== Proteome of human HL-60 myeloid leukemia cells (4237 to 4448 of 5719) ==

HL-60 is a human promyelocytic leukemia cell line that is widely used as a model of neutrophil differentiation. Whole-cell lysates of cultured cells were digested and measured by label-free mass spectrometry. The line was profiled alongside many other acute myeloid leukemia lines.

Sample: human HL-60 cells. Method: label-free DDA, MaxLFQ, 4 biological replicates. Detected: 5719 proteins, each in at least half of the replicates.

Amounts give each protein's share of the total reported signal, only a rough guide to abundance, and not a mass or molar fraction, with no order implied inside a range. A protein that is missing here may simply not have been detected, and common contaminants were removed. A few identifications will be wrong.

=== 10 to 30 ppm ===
ABI1; ACAA2; ACP2; AFG1L; AFTPH; ALG12; ALS2; ANKZF1; AP1S1; ARHGEF7; ARL15; ARPP19; ASL; ATXN3.
B3GNT2; B3GNT7; BARD1; BLOC1S2; BLVRA; BPGM; BRD7; CANT1; CARD8; CAST; CCDC91; CCNB2; CDCA8; CERS6.
CERT1; CETN3; CFAP298; CFD; CGGBP1; CMBL; CNOT7; COG8; COL4A5; COQ3; CRELD1; CRYZL1; CYB5R4; DDA1.
DHX35; DLGAP5; DNAAF10; DNAJC21; DNPH1; DPP8; DPYSL3; ECD; EIF1AD; EIF4ENIF1; ELP4; ELP6; EMC10; EMC4.
ENO2; ERI3; EXTL2; EYA3; FAM76B; FBP1; FBXO22; FBXO7; FHIP2A; FYCO1; GBP1; GCC1; GDAP1; GEMIN6.
GNG10/DNAJC25; GOLGA5; GPATCH11; GTF2E1; HAUS3; HAUS5; HDAC6; HPS6; INTS12; KCMF1; KHDC4; LAGE3; LIN7A; LIN7C.
LPCAT4; LYST; MAPK3; MBD4; MED15; METTL15; METTL17; MGMT; MICU1; MIER1; MLST8; MMS22L; MOSPD2; MRPL51.
MTFR1L; MTHFR; MTO1; NAA16; NRM; NRROS; OFD1; OSBPL9; OXLD1; PATL1; PAXIP1; PDRG1; PDXP; PGPEP1.
PHF10; PHF14; PI4KB; PIK3C2A; PIP5K1A; PMF1; PMS2; POGK; PREX1; PRMT7; PTER; PYM1; RABGGTB; RABIF.
RARS2; RFX1; RIN3; RNF138; RPL26L1; SASS6; SCAF1; SCYL2; SELENOH; SENP3; SEPHS2; SETD2; SHPK; SHPRH.
SIRT6; SKA3; SLC25A32; SLC35F2; SLC5A6; SLFN13; SMAD1; SMG7; SMG9; SNX18; SNX9; SPAG7; STARD7; STK17B.
STK39; STX8; SUGP1; SYNE2; TAF10; TBC1D10B; TBC1D23; TBCC; TEFM; TIMM29; TMEM106B; TOM1; TOX4; TRAF6.
TRAPPC1; TRIM14; TSC2; TTK; TUBGCP4; USP3; UVRAG; UXS1; WBP2; WDR89; ZBTB11; ZDHHC20; ZDHHC3; ZGPAT.
ZKSCAN1; ZWILCH.

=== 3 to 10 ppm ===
ATP23; AVL9; CHMP2B; COMMD7; CRBN; DCP1B; DHRS1; EHD4; FOXJ3; GALNS; GCOM1; GGA3; LRRC41; NFYC; NUSAP1; ORMDL2; PPP2R5A; PSEN1; PTPRA; PURA; RNF5; SETMAR; SHCBP1; STX16; TFAP4; TFDP1; TRAFD1; WDR44.